## Serum small molecules of Swiss Webster mice colonized with a six-member defined gut community including Clostridium sporogenes

Germ-free adult male Swiss Webster mice were colonized with six human gut bacteria. These were Bacteroides thetaiotaomicron, Collinsella aerofaciens, Eubacterium rectale, Parabacteroides distasonis, Edwardsiella tarda and the amino acid fermenter Clostridium sporogenes. Serum was taken four weeks later and profiled by hydrophilic interaction chromatography mass spectrometry with identification against a library of authentic standards.

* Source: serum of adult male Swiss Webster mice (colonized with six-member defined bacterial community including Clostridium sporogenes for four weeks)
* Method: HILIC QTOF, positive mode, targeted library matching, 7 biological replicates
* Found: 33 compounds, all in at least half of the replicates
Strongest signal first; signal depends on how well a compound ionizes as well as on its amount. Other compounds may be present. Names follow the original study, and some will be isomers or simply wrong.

| Rank | Metabolite | Seen in |
| --- | --- | --- |
| 1 | Betaine | 7/7 |
| 2 | Choline | 7/7 |
| 3 | Glycerophosphocholine | 7/7 |
| 4 | Creatine | 7/7 |
| 5 | Creatinine | 7/7 |
| 6 | Arginine | 7/7 |
| 7 | Lysine | 7/7 |
| 8 | Trigonelline | 7/7 |
| 9 | Leucine or Norleucine | 7/7 |
| 10 | Allo-isoleucine or Isoleucine | 7/7 |
| 11 | Glutamine | 6/7 |
| 12 | N6,N6,N6-Trimethyllysine | 4/7 |
| 13 | Methionine | 7/7 |
| 14 | 1-Methylnicotinamide | 4/7 |
| 15 | Threonine | 4/7 |
| 16 | 8-Aminooctanoic acid | 6/7 |
| 17 | beta-Alanine or Sarcosine | 5/7 |
| 18 | Citrulline | 4/7 |
| 19 | Adipic acid | 7/7 |
| 20 | 5-Valerolactone | 7/7 |
| 21 | Cytosine | 4/7 |
| 22 | dGMP | 4/7 |
| 23 | Glutamic acid | 6/7 |
| 24 | 1-Aminocyclopropane-1-carboxylic acid | 6/7 |
| 25 | Serine | 4/7 |
| 26 | Octanoylglycine | 6/7 |
| 27 | Histamine | 7/7 |
| 28 | Linolenic acid | 7/7 |
| 29 | N-Acetyllysine | 5/7 |
| 30 | Cortisone | 7/7 |
| 31 | Ferulic acid | 4/7 |
| 32 | 3-Hydroxyanthranilic acid or Salicylhydroxamic acid | 4/7 |
| 33 | Pimelic acid | 4/7 |

Betaine, choline and glycerophosphocholine lead the profile, followed by creatine, creatinine and amino acids. Fewer library compounds were detected in this serum set than in comparable sera, so low-abundance metabolites may be under-represented.